TSPAN6 Tetraspanin in Equus caballus

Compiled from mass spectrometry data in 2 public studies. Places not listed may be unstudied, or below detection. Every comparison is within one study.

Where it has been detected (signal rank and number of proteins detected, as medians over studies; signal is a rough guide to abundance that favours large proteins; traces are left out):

myofibroblasts  #1500 of 3200 (1 study)
superficial digital flexor tendon  #2300 of 4600 (1 study)
deep digital flexor tendon  #2200 of 3900 (1 study)

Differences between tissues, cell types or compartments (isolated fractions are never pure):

Equus caballus; deep digital flexor tendon vs common digital extensor tendon: 1.8-fold higher (n=19)
Equus caballus; superficial digital flexor tendon vs common digital extensor tendon: 1.6-fold higher (n=19)